Title: NTF3 Neurotrophin-3 in Homo sapiens

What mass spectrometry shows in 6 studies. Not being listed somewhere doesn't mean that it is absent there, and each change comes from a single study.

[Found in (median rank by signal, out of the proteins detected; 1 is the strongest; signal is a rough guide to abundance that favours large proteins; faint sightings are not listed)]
lens capsule	rank 240 of 680 (2 studies, 200 to 270)
iPSC-derived neurons	rank 3400 of 7500 (2 studies, 2200 to 4500)

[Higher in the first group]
human iPSC-derived cells carrying doxycycline-inducible NGN2, cultured feeder-free; day 7 of neuronal induction vs undifferentiated iPSCs: quantified only in Day 7 neurons (n=3)
human iPSC-derived cells carrying doxycycline-inducible NGN2, cultured feeder-free; day 14 of neuronal induction vs undifferentiated iPSCs: quantified only in Day 14 neurons (n=3)

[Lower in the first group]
extracellular vesicles isolated from human amniotic fluid; term vs second trimester gestation: 2.6x (n=6)